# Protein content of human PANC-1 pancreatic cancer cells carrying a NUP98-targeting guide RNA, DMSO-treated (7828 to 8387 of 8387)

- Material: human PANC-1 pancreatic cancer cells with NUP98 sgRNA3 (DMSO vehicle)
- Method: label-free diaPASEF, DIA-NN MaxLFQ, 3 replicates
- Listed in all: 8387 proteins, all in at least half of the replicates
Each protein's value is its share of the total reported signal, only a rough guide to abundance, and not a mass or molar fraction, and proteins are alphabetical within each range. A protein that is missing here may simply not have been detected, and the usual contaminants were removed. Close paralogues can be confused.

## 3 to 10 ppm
ACCS (1-aminocyclopropane-1-carboxylate synthase-like protein 1); AFF1 (AF4/FMR2 family member 1); AGPAT4 (1-acyl-sn-glycerol-3-phosphate acyltransferase delta); AKIRIN2 (Akirin-2); ALMS1 (Centrosome-associated protein ALMS1); ANKRD13B (Ankyrin repeat domain-containing protein 13B); AP1AR (AP-1 complex-associated regulatory protein); ARAP3 (Arf-GAP with Rho-GAP domain, ANK repeat and PH domain-containing protein 3); AREL1 (Apoptosis-resistant E3 ubiquitin protein ligase 1); ARHGAP39 (Rho GTPase-activating protein 39); ARSD (Arylsulfatase D); ASAP3 (Arf-GAP with SH3 domain, ANK repeat and PH domain-containing protein 3); ASTE1 (Single-strand DNA endonuclease ASTE1); ATP5MC2 (ATP synthase F(0) complex subunit C2, mitochondrial); ATP7B (Copper-transporting ATPase 2); ATP9A (Probable phospholipid-transporting ATPase IIA); ATXN7L3 (Ataxin-7-like protein 3); B9D2 (B9 domain-containing protein 2); BFAR (Bifunctional apoptosis regulator); BTG3 (Protein BTG3); C18orf21 (UPF0711 protein C18orf21); CACNG8 (Voltage-dependent calcium channel gamma-8 subunit); CCDC85B (Coiled-coil domain-containing protein 85B); CFAP97 (Cilia- and flagella-associated protein 97); CIBAR1 (CBY1-interacting BAR domain-containing protein 1); COQ2 (4-hydroxybenzoate polyprenyltransferase, mitochondrial); CRABP1 (Cellular retinoic acid-binding protein 1); CREBZF (CREB/ATF bZIP transcription factor).
CTH (Cystathionine gamma-lyase); DGKA (Diacylglycerol kinase alpha); DIRAS1 (GTP-binding protein Di-Ras1); DIXDC1 (Dixin); DOK1 (Docking protein 1); DOLK (Dolichol kinase); DONSON (Protein downstream neighbor of Son); DTX2 (Probable E3 ubiquitin-protein ligase DTX2); ESCO1 (N-acetyltransferase ESCO1); FBXL17 (F-box/LRR-repeat protein 17); FBXW2 (F-box/WD repeat-containing protein 2); FICD (Protein adenylyltransferase FICD); FILIP1L (Filamin A-interacting protein 1-like); FSAF1 (40S small subunit processome assembly factor 1); GLYCTK (Glycerate kinase); GPRASP1 (G-protein coupled receptor-associated sorting protein 1); GZF1 (GDNF-inducible zinc finger protein 1); HES1 (Transcription factor HES-1); HMGN5 (High mobility group nucleosome-binding domain-containing protein 5); HRH1 (Histamine H1 receptor); HSCB (Iron-sulfur cluster co-chaperone protein HscB); IER5 (Immediate early response gene 5 protein); IL17RB (Interleukin-17 receptor B); ING1 (Inhibitor of growth protein 1); JADE1 (Protein Jade-1); KANSL2 (KAT8 regulatory NSL complex subunit 2); KAT2B (Histone acetyltransferase KAT2B); KCTD17 (BTB/POZ domain-containing protein KCTD17).
KCTD6 (BTB/POZ domain-containing protein KCTD6); KLF10 (Krueppel-like factor 10); KLHL20 (Kelch-like protein 20); KMT5B (Histone-lysine N-methyltransferase KMT5B); LIAS (Lipoyl synthase, mitochondrial); LIFR (Leukemia inhibitory factor receptor); MAP2K5 (Dual specificity mitogen-activated protein kinase kinase 5); MAPKAPK5 (MAP kinase-activated protein kinase 5); MAST3 (Microtubule-associated serine/threonine-protein kinase 3); MCM9 (DNA helicase MCM9); METTL22 (Methyltransferase-like protein 22); MEX3C (RNA-binding E3 ubiquitin-protein ligase MEX3C); MGAT5 (Alpha-1,6-mannosylglycoprotein 6-beta-N-acetylglucosaminyltransferase A); MIIP (Migration and invasion-inhibitory protein); MISP (Mitotic interactor and substrate of PLK1); MNT (Max-binding protein MNT); MPHOSPH9 (M-phase phosphoprotein 9); MPND (MPN domain-containing protein); MSANTD4 (Myb/SANT-like DNA-binding domain-containing protein 4); NAA11 (N-alpha-acetyltransferase 11); NARF (Nuclear prelamin A recognition factor); NR2F1 (COUP transcription factor 1); OSBP2 (Oxysterol-binding protein 2); OSBPL5 (Oxysterol-binding protein-related protein 5); PACS2 (Phosphofurin acidic cluster sorting protein 2); PICK1 (PRKCA-binding protein); PIGA (Phosphatidylinositol N-acetylglucosaminyltransferase subunit A); PLAAT3 (Phospholipase A and acyltransferase 3).
PLEKHA8 (Pleckstrin homology domain-containing family A member 8); PLEKHB2 (Pleckstrin homology domain-containing family B member 2); PLEKHN1 (Pleckstrin homology domain-containing family N member 1); POLI (DNA polymerase iota); POLR3H (DNA-directed RNA polymerase III subunit RPC8); PRADC1 (Protease-associated domain-containing protein 1); PRRX2 (Paired mesoderm homeobox protein 2); PTPN3 (Tyrosine-protein phosphatase non-receptor type 3); RAPGEF2 (Rap guanine nucleotide exchange factor 2); RBL2 (Retinoblastoma-like protein 2); RESF1 (Retroelement silencing factor 1); RFX7 (DNA-binding protein RFX7); RHBDL2 (Rhomboid-related protein 2); RND3 (Rho-related GTP-binding protein RhoE); RNF130 (E3 ubiquitin-protein ligase RNF130); RNF170 (E3 ubiquitin-protein ligase RNF170); RPGR (X-linked retinitis pigmentosa GTPase regulator); RTKN2 (Rhotekin-2); RTL8A (Retrotransposon Gag-like protein 8A); SAMD11 (Sterile alpha motif domain-containing protein 11); SEC14L4 (SEC14-like protein 4); SESN1 (Sestrin-1); SHH (Sonic hedgehog protein); SLC25A36 (Solute carrier family 25 member 36); SLC35F3 (Solute carrier family 35 member F3); SLC6A8 (Sodium- and chloride-dependent creatine transporter 1); SMURF1 (E3 ubiquitin-protein ligase SMURF1); SNAPC1 (snRNA-activating protein complex subunit 1).
SNCB (Beta-synuclein); SOS2 (Son of sevenless homolog 2); SPHK1 (Sphingosine kinase 1); SPRING1 (SREBP regulating gene protein); SSH2 (Protein phosphatase Slingshot homolog 2); STING1 (Stimulator of interferon genes protein); STX17 (Syntaxin-17); SYBU (Syntabulin); TBC1D14 (TBC1 domain family member 14); TBC1D30 (TBC1 domain family member 30); TECPR1 (Tectonin beta-propeller repeat-containing protein 1); TEDC2 (Tubulin epsilon and delta complex protein 2); TFDP2 (Transcription factor Dp-2); THEMIS2 (Protein THEMIS2); TMEM131L (Transmembrane protein 131-like); TMEM160 (Transmembrane protein 160); TMEM183A (Transmembrane protein 183A); TMEM59 (Transmembrane protein 59); TMPRSS2 (Transmembrane protease serine 2); TNFRSF1A (Tumor necrosis factor receptor superfamily member 1A); TNIK (TRAF2 and NCK-interacting protein kinase); TPGS1 (Tubulin polyglutamylase complex subunit 1); TRIM2 (Tripartite motif-containing protein 2); TSTD2 (Thiosulfate sulfurtransferase/rhodanese-like domain-containing protein 2); UBN2 (Ubinuclein-2); ULBP3 (UL16-binding protein 3); UPK1B (Uroplakin-1b); ZBTB14 (Zinc finger and BTB domain-containing protein 14).
ZBTB44 (Zinc finger and BTB domain-containing protein 44); ZNF184 (Zinc finger protein 184); ZNF268 (Zinc finger protein 268); ZNF3 (Zinc finger protein 3); ZNF414 (Zinc finger protein 414); ZNF569 (Zinc finger protein 569); ZNF587 (Zinc finger protein 587); ZNF829 (Zinc finger protein 829); ZNF865 (Zinc finger protein 865); ZRANB3 (DNA annealing helicase and endonuclease ZRANB3); ZSCAN5A (Zinc finger and SCAN domain-containing protein 5A).

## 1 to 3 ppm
ABCA7 (Phospholipid-transporting ATPase ABCA7); ABHD18 (Protein ABHD18); ABHD5 (1-acylglycerol-3-phosphate O-acyltransferase ABHD5); ADCY6 (Adenylate cyclase type 6); AEN (Apoptosis-enhancing nuclease); AFAP1L1 (Actin filament-associated protein 1-like 1); ALDH3B1 (Aldehyde dehydrogenase family 3 member B1); ALG14 (UDP-N-acetylglucosamine transferase subunit ALG14); ALG3 (Dol-P-Man:Man(5)GlcNAc(2)-PP-Dol alpha-1,3-mannosyltransferase); AMOTL1 (Angiomotin-like protein 1); ANAPC11 (Anaphase-promoting complex subunit 11); APOBEC3G (DNA dC->dU-editing enzyme APOBEC-3G); ARFGEF3 (Brefeldin A-inhibited guanine nucleotide-exchange protein 3); ARHGAP18 (Rho GTPase-activating protein 18); ARHGAP8 (Rho GTPase-activating protein 8); ARVCF (Splicing regulator ARVCF); ASB7 (Ankyrin repeat and SOCS box protein 7); ATG14 (Beclin 1-associated autophagy-related key regulator); ATP13A2 (Polyamine-transporting ATPase 13A2); ATP2A1 (Sarcoplasmic/endoplasmic reticulum calcium ATPase 1); ATP2A3 (Sarcoplasmic/endoplasmic reticulum calcium ATPase 3); BAHD1 (Bromo adjacent homology domain-containing 1 protein); BARD1 (BRCA1-associated RING domain protein 1); BBS1 (BBSome complex member BBS1).
BCDIN3D (RNA 5'-monophosphate methyltransferase); BCL7A (B-cell CLL/lymphoma 7 protein family member A); BICRAL (BRD4-interacting chromatin-remodeling complex-associated protein-like); BIRC3 (Baculoviral IAP repeat-containing protein 3); BMAL1 (Basic helix-loop-helix ARNT-like protein 1); BMAL2 (Basic helix-loop-helix ARNT-like protein 2); BMP6 (Bone morphogenetic protein 6); BRWD1 (Bromodomain and WD repeat-containing protein 1); C6orf132 (Uncharacterized protein C6orf132); CACNB3 (Voltage-dependent L-type calcium channel subunit beta-3); CADM1 (Cell adhesion molecule 1); CADM4 (Cell adhesion molecule 4); CALD1 (Caldesmon); CARMIL1 (F-actin-uncapping protein LRRC16A); CBARP (Voltage-dependent calcium channel beta subunit-associated regulatory protein); CCPG1 (Cell cycle progression protein 1); CD14 (Monocyte differentiation antigen CD14); CELSR1 (Cadherin EGF LAG seven-pass G-type receptor 1); CENPP (Centromere protein P); CENPU (Centromere protein U); CEP112 (Centrosomal protein of 112 kDa); CEP120 (Centrosomal protein of 120 kDa); CEP128 (Centrosomal protein of 128 kDa); CEP164 (Centrosomal protein of 164 kDa).
CEP68 (Centrosomal protein of 68 kDa); CEP85L (Centrosomal protein of 85 kDa-like); CEP95 (Centrosomal protein of 95 kDa); CERS1 (Ceramide synthase 1); CHPF (Chondroitin sulfate synthase 2); CHST7 (Carbohydrate sulfotransferase 7); CLDN10 (Claudin-10); CLOCK (Circadian locomoter output cycles protein kaput); CNEP1R1 (Nuclear envelope phosphatase-regulatory subunit 1); CNK3/IPCEF1 (CNK3/IPCEF1 fusion protein); COL5A1 (Collagen alpha-1(V) chain); COL7A1 (Collagen alpha-1(VII) chain); CPAP (Centrosomal P4.1-associated protein); CPEB2 (Cytoplasmic polyadenylation element-binding protein 2); CPLANE1 (Ciliogenesis and planar polarity effector 1); CRACD (Capping protein-inhibiting regulator of actin dynamics); CSRNP2 (Cysteine/serine-rich nuclear protein 2); CTDSPL (CTD small phosphatase-like protein); CTHRC1 (Collagen triple helix repeat-containing protein 1); CYB5D2 (Neuferricin); CYS1 (Cystin-1); DACT2 (Dapper homolog 2); DALRD3 (DALR anticodon-binding domain-containing protein 3); DCAF4 (DDB1- and CUL4-associated factor 4).
DCLRE1A (DNA cross-link repair 1A protein); DCUN1D2 (DCN1-like protein 2); DEAF1 (Deformed epidermal autoregulatory factor 1 homolog); DENND1A (DENN domain-containing protein 1A); DENND4A (C-myc promoter-binding protein); DEPDC5 (GATOR1 complex protein DEPDC5); DEPTOR (DEP domain-containing mTOR-interacting protein); DGKD (Diacylglycerol kinase delta); DGKQ (Diacylglycerol kinase theta); DHRS13 (Dehydrogenase/reductase SDR family member 13); DMTF1 (Cyclin-D-binding Myb-like transcription factor 1); DNAAF3 (Dynein axonemal assembly factor 3); DNAH17 (Dynein axonemal heavy chain 17); DNAJB5 (DnaJ homolog subfamily B member 5); DNAJB9 (DnaJ homolog subfamily B member 9); DNAJC25 (DnaJ homolog subfamily C member 25); DNMT3B (DNA (cytosine-5)-methyltransferase 3B); EDEM1 (ER degradation-enhancing alpha-mannosidase-like protein 1); EDIL3 (EGF-like repeat and discoidin I-like domain-containing protein 3); EPHB3 (Ephrin type-B receptor 3); ERN1 (Serine/threonine-protein kinase/endoribonuclease IRE1); ESCO2 (N-acetyltransferase ESCO2); ESRP1 (Epithelial splicing regulatory protein 1); ETAA1 (Ewing's tumor-associated antigen 1).
EVL (Ena/VASP-like protein); EXTL3 (Exostosin-like 3); FAM151B (Protein FAM151B); FAM171A1 (Protein FAM171A1); FAM219B (Protein FAM219B); FAM53B (Protein FAM53B); FANCF (Fanconi anemia group F protein); FBF1 (Fas-binding factor 1); FBXL8 (F-box/LRR-repeat protein 8); FBXO33 (F-box only protein 33); FBXO46 (F-box only protein 46); FCSK (L-fucose kinase); FOXM1 (Forkhead box protein M1); FURIN (Furin); FUT4 (Alpha-(1,3)-fucosyltransferase 4); GAB2 (GRB2-associated-binding protein 2); GADD45B (Growth arrest and DNA damage-inducible protein GADD45 beta); GAL (Galanin peptides); GIPC3 (PDZ domain-containing protein GIPC3); GKAP1 (G kinase-anchoring protein 1); GLI4 (Zinc finger protein GLI4); GPATCH2L (G patch domain-containing protein 2-like); GPATCH3 (G patch domain-containing protein 3); GRK3 (G protein-coupled receptor kinase 3).
GTF2H2 (General transcription factor IIH subunit 2); HAPSTR1 (HUWE1-associated protein modifying stress responses 1); HAS3 (Hyaluronan synthase 3); HDDC3 (Guanosine-3',5'-bis(diphosphate) 3'-pyrophosphohydrolase MESH1); HERC5 (E3 ISG15--protein ligase HERC5); HEXIM2 (Protein HEXIM2); HID1 (Protein HID1); HKDC1 (Hexokinase HKDC1); HNMT (Histamine N-methyltransferase); HOXB8 (Homeobox protein Hox-B8); HOXC11 (Homeobox protein Hox-C11); HOXC12 (Homeobox protein Hox-C12); HPS4 (BLOC-3 complex member HPS4); HROB (Homologous recombination OB-fold protein); HSP90AB2P (Putative heat shock protein HSP 90-beta 2); ID3 (DNA-binding protein inhibitor ID-3); IER2 (Immediate early response gene 2 protein); IGFBP7 (Insulin-like growth factor-binding protein 7); IGFBPL1 (Insulin-like growth factor-binding protein-like 1); IL27RA (Interleukin-27 receptor subunit alpha); INO80D (INO80 complex subunit D); IQCB1 (IQ calmodulin-binding motif-containing protein 1); IRF7 (Interferon regulatory factor 7); IRF9 (Interferon regulatory factor 9).
ITGBL1 (Integrin beta-like protein 1); ITPKB (Inositol-trisphosphate 3-kinase B); ITPRIPL1 (Inositol 1,4,5-trisphosphate receptor-interacting protein-like 1); JAG1 (Protein jagged-1); JAK2 (Tyrosine-protein kinase JAK2); JRKL (Jerky protein homolog-like); KAT6A (Histone acetyltransferase KAT6A); KBTBD6 (Kelch repeat and BTB domain-containing protein 6); KCNQ5 (Potassium voltage-gated channel subfamily KQT member 5); KCTD20 (BTB/POZ domain-containing protein KCTD20); KDM4A (Lysine-specific demethylase 4A); KIAA0753 (Protein moonraker); KIAA0930 (Uncharacterized protein KIAA0930); KIAA1217 (Sickle tail protein homolog); KIAA1586 (E3 SUMO-protein ligase KIAA1586); KIF24 (Kinesin-like protein KIF24); KIF7 (Kinesin-like protein KIF7); KIFC3 (Kinesin-like protein KIFC3); KLHL26 (Kelch-like protein 26); KLHL8 (Kelch-like protein 8); KLHL9 (Kelch-like protein 9); KMT2E (Inactive histone-lysine N-methyltransferase 2E); KREMEN2 (Kremen protein 2); LDHD (Probable D-lactate dehydrogenase, mitochondrial).
LIMS2 (LIM and senescent cell antigen-like-containing domain protein 2); LMBRD2 (G-protein coupled receptor-associated protein LMBRD2); LRP1 (Prolow-density lipoprotein receptor-related protein 1); LRP4 (Low-density lipoprotein receptor-related protein 4); LRRC15 (Leucine-rich repeat-containing protein 15); LRRC45 (Leucine-rich repeat-containing protein 45); LSM10 (U7 snRNA-associated Sm-like protein LSm10); LSM11 (U7 snRNA-associated Sm-like protein LSm11); LTBP1 (Latent-transforming growth factor beta-binding protein 1); LTBP4 (Latent-transforming growth factor beta-binding protein 4); MAFF (Transcription factor MafF); MAGI1 (Membrane-associated guanylate kinase, WW and PDZ domain-containing protein 1); MAP3K1 (Mitogen-activated protein kinase kinase kinase 1); MAP3K5 (Mitogen-activated protein kinase kinase kinase 5); MAPKBP1 (Mitogen-activated protein kinase-binding protein 1); MBD6 (Methyl-CpG-binding domain protein 6); MBIP (MAP3K12-binding inhibitory protein 1); MBOAT2 (Membrane-bound glycerophospholipid O-acyltransferase 2); MBTPS1 (Membrane-bound transcription factor site-1 protease); MCOLN1 (Mucolipin-1); MCOLN3 (Mucolipin-3); MEGF8 (Multiple epidermal growth factor-like domains protein 8); MEGF9 (Multiple epidermal growth factor-like domains protein 9); MFHAS1 (Malignant fibrous histiocytoma-amplified sequence 1).
MGAT5B (Alpha-1,6-mannosylglycoprotein 6-beta-N-acetylglucosaminyltransferase B); MID2 (Probable E3 ubiquitin-protein ligase MID2); MIDN (Midnolin); MLF1 (Myeloid leukemia factor 1); MOCOS (Molybdenum cofactor sulfurase); MSL3B (MSL complex subunit 3B); MYLK (Myosin light chain kinase, smooth muscle); MYNN (Myoneurin); N4BP2L2 (NEDD4-binding protein 2-like 2); NAB2 (NGFI-A-binding protein 2); NACAD (NAC-alpha domain-containing protein 1); NANOS1 (Nanos homolog 1); NAPB (Beta-soluble NSF attachment protein); NAV2 (Neuron navigator 2); NDFIP2 (NEDD4 family-interacting protein 2); NEBL (Nebulette); NFE2L3 (Nuclear factor erythroid 2-related factor 3); NPRL2 (GATOR1 complex protein NPRL2); NPW (Neuropeptide W); NRP2 (Neuropilin-2); NUDT18 (8-oxo-dGDP phosphatase NUDT18); NXPE3 (NXPE family member 3); OASL (2'-5'-oligoadenylate synthase-like protein); OAZ2 (Ornithine decarboxylase antizyme 2).
ODC1 (Ornithine decarboxylase); ORAI2 (Protein orai-2); OSER1 (Oxidative stress-responsive serine-rich protein 1); OTUD3 (OTU domain-containing protein 3); OTULINL (Inactive ubiquitin thioesterase OTULINL); PALB2 (Partner and localizer of BRCA2); PBX3 (Pre-B-cell leukemia transcription factor 3); PHC1 (Polyhomeotic-like protein 1); PHF13 (PHD finger protein 13); PIM2 (Serine/threonine-protein kinase pim-2); PITPNM2 (Membrane-associated phosphatidylinositol transfer protein 2); PLCXD1 (PI-PLC X domain-containing protein 1); PLEKHA5 (Pleckstrin homology domain-containing family A member 5); PLEKHG1 (Pleckstrin homology domain-containing family G member 1); PLIN4 (Perilipin-4); PPP1R15B (Protein phosphatase 1 regulatory subunit 15B); PPP2R3A (Serine/threonine-protein phosphatase 2A regulatory subunit B'' subunit alpha); PPTC7 (Protein phosphatase PTC7 homolog); PRDM11 (PR domain-containing protein 11); PRDM15 (PR domain zinc finger protein 15); PROS1 (Vitamin K-dependent protein S); PTPRS (Receptor-type tyrosine-protein phosphatase S); RAB39B (Ras-related protein Rab-39B); RAD51D (DNA repair protein RAD51 homolog 4).
RAD54L (DNA repair and recombination protein RAD54-like); RADX (RPA-related protein RADX); RAI14 (Ankycorbin); RALGAPA2 (Ral GTPase-activating protein subunit alpha-2); RASL11A (Ras-like protein family member 11A); RBBP8 (DNA endonuclease RBBP8); RBM48 (RNA-binding protein 48); RBP1 (Retinol-binding protein 1); RBPMS (RNA-binding protein with multiple splicing); RCBTB1 (RCC1 and BTB domain-containing protein 1); REPS2 (RalBP1-associated Eps domain-containing protein 2); REST (RE1-silencing transcription factor); RET (Proto-oncogene tyrosine-protein kinase receptor Ret); REV1 (DNA repair protein REV1); REV3L (DNA polymerase zeta catalytic subunit); REX1BD (Required for excision 1-B domain-containing protein); REXO1 (RNA exonuclease 1 homolog); RFFL (E3 ubiquitin-protein ligase rififylin); RFNG (Beta-1,3-N-acetylglucosaminyltransferase radical fringe); RGPD1 (RANBP2-like and GRIP domain-containing protein 1); RIN2 (Ras and Rab interactor 2); RIN3 (Ras and Rab interactor 3); RNF139 (E3 ubiquitin-protein ligase RNF139); RNF166 (E3 ubiquitin-protein ligase RNF166).
RNF8 (E3 ubiquitin-protein ligase RNF8); RNPEPL1 (Aminopeptidase RNPEPL1); RPS6KA5 (Ribosomal protein S6 kinase alpha-5); RUBCN (Run domain Beclin-1-interacting and cysteine-rich domain-containing protein); RUNX1 (Runt-related transcription factor 1); SAMD4A (Protein Smaug homolog 1); SCLT1 (Sodium channel and clathrin linker 1); SDCCAG8 (Serologically defined colon cancer antigen 8); SELENBP1 (Methanethiol oxidase); SEMA3A (Semaphorin-3A); SENP2 (Sentrin-specific protease 2); SERP1 (Stress-associated endoplasmic reticulum protein 1); SETD1B (Histone-lysine N-methyltransferase SETD1B); SFRP1 (Secreted frizzled-related protein 1); SGCB (Beta-sarcoglycan); SGSM3 (Small G protein signaling modulator 3); SIAH1 (E3 ubiquitin-protein ligase SIAH1); SLC12A6 (Solute carrier family 12 member 6); SLC25A28 (Mitoferrin-2); SLC25A44 (Solute carrier family 25 member 44); SLC35E2B (Solute carrier family 35 member E2B); SLC35G2 (Solute carrier family 35 member G2); SLC38A9 (Neutral amino acid transporter 9); SLC41A3 (Solute carrier family 41 member 3).
SLC46A1 (Proton-coupled folate transporter); SMURF2 (E3 ubiquitin-protein ligase SMURF2); SOBP (Sine oculis-binding protein homolog); SOX4 (Transcription factor SOX-4); SP140L (Nuclear body protein SP140-like protein); SP4 (Transcription factor Sp4); SPATA13 (Spermatogenesis-associated protein 13); SRRD (SRR1-like protein); STARD3 (StAR-related lipid transfer protein 3); STC2 (Stanniocalcin-2); SUCO (SUN domain-containing ossification factor); SYNE1 (Nesprin-1); TAGLN3 (Transgelin-3); TAPBPL (Tapasin-related protein); TASP1 (Threonine aspartase 1); TATDN2 (3'-5' RNA nuclease TATDN2); TBC1D1 (TBC1 domain family member 1); TCEANC2 (Transcription elongation factor A N-terminal and central domain-containing protein 2); TCF7L1 (Transcription factor 7-like 1); TENT4A (Terminal nucleotidyltransferase 4A); TGFBR2 (TGF-beta receptor type-2); THBD (Thrombomodulin); THBS1 (Thrombospondin-1); THBS3 (Thrombospondin-3).
THSD4 (Thrombospondin type-1 domain-containing protein 4); THSD7A (Thrombospondin type-1 domain-containing protein 7A); TICAM1 (TIR domain-containing adapter molecule 1); TLE1 (Transducin-like enhancer protein 1); TMC7 (Transmembrane channel-like protein 7); TMEM39A (Transmembrane protein 39A); TMEM9 (Proton-transporting V-type ATPase complex assembly regulator TMEM9); TNFRSF21 (Tumor necrosis factor receptor superfamily member 21); TNIP2 (TNFAIP3-interacting protein 2); TNRC6C (Trinucleotide repeat-containing gene 6C protein); TNS2 (Tensin-2); TRAF1 (TNF receptor-associated factor 1); TRAF3 (TNF receptor-associated factor 3); TRAF5 (TNF receptor-associated factor 5); TRAK2 (Trafficking kinesin-binding protein 2); TRIM38 (E3 ubiquitin-protein ligase TRIM38); TRNP1 (TMF-regulated nuclear protein 1); TRPM4 (Transient receptor potential cation channel subfamily M member 4); TSPAN6 (Tetraspanin-6); TTC3 (E3 ubiquitin-protein ligase TTC3); TTC7B (Tetratricopeptide repeat protein 7B); UBXN2B (UBX domain-containing protein 2B); UBXN8 (UBX domain-containing protein 8); UNC5C (Netrin receptor UNC5C).
USP31 (Ubiquitin carboxyl-terminal hydrolase 31); USP35 (Ubiquitin carboxyl-terminal hydrolase 35); USP43 (Ubiquitin carboxyl-terminal hydrolase 43); UVSSA (UV-stimulated scaffold protein A); VASN (Vasorin); VWDE (von Willebrand factor D and EGF domain-containing protein); WHAMM (WASP homolog-associated protein with actin, membranes and microtubules); WIPI1 (WD repeat domain phosphoinositide-interacting protein 1); WTIP (Wilms tumor protein 1-interacting protein); WWP1 (NEDD4-like E3 ubiquitin-protein ligase WWP1); ZBTB41 (Zinc finger and BTB domain-containing protein 41); ZBTB48 (Zinc finger and BTB domain-containing protein 48); ZC3H3 (Zinc finger CCCH domain-containing protein 3); ZC3H6 (Zinc finger CCCH domain-containing protein 6); ZCCHC14 (Zinc finger CCHC domain-containing protein 14); ZDHHC8 (Palmitoyltransferase ZDHHC8); ZFP30 (Zinc finger protein 30 homolog); ZFP62 (Zinc finger protein 62 homolog); ZFP64 (Zinc finger protein 64); ZFYVE26 (Zinc finger FYVE domain-containing protein 26); ZHX3 (Zinc fingers and homeoboxes protein 3); ZKSCAN4 (Zinc finger protein with KRAB and SCAN domains 4); ZMYND10 (Zinc finger MYND domain-containing protein 10); ZNF142 (Zinc finger protein 142).
ZNF174 (Zinc finger protein 174); ZNF385A (Zinc finger protein 385A); ZNF410 (Zinc finger protein 410); ZNF436 (Zinc finger protein 436); ZNF518B (Zinc finger protein 518B); ZNF600 (Zinc finger protein 600); ZNF608 (Zinc finger protein 608); ZNF652 (Zinc finger protein 652); ZNF654 (Zinc finger protein 654); ZNF664 (Zinc finger protein 664); ZNF672 (Zinc finger protein 672); ZNF691 (Zinc finger protein 691); ZNF692 (Zinc finger protein 692); ZNF724 (Zinc finger protein 724); ZNF770 (Zinc finger protein 770); ZNF8 (Zinc finger protein 8); ZNF808 (Zinc finger protein 808); ZNF850 (Zinc finger protein 850); ZUP1 (Zinc finger-containing ubiquitin peptidase 1).

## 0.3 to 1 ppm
ABHD2 (Monoacylglycerol lipase ABHD2); ATF7IP2 (Activating transcription factor 7-interacting protein 2); BLTP1 (Bridge-like lipid transfer protein family member 1); BRME1 (Break repair meiotic recombinase recruitment factor 1); C3orf33 (Protein C3orf33); CCDC18 (Coiled-coil domain-containing protein 18); DGCR6L (Protein DGCR6L); DOT1L (Histone-lysine N-methyltransferase, H3 lysine-79 specific); ERMARD (Endoplasmic reticulum membrane-associated RNA degradation protein); ETV5 (ETS translocation variant 5); FAS (Tumor necrosis factor receptor superfamily member 6); FLRT2 (Leucine-rich repeat transmembrane protein FLRT2); FRMD3 (FERM domain-containing protein 3); GJA1 (Gap junction alpha-1 protein).
LAMC2 (Laminin subunit gamma-2); LIPG (Endothelial lipase); NBEA (Neurobeachin); NCKAP5L (Nck-associated protein 5-like); PAOX (Peroxisomal N(1)-acetyl-spermine/spermidine oxidase); PHLDB2 (Pleckstrin homology-like domain family B member 2); PKP2 (Plakophilin-2); RNF145 (RING finger protein 145); SETD5 (Histone-lysine N-methyltransferase SETD5); TFEB (Transcription factor EB); TNFAIP1 (BTB/POZ domain-containing adapter for CUL3-mediated RhoA degradation protein 2); TPCN2 (Two pore channel protein 2); TYRO3 (Tyrosine-protein kinase receptor TYRO3); ZBTB8A (Zinc finger and BTB domain-containing protein 8A).
ZNF274 (Neurotrophin receptor-interacting factor homolog); ZNF445 (Zinc finger protein 445).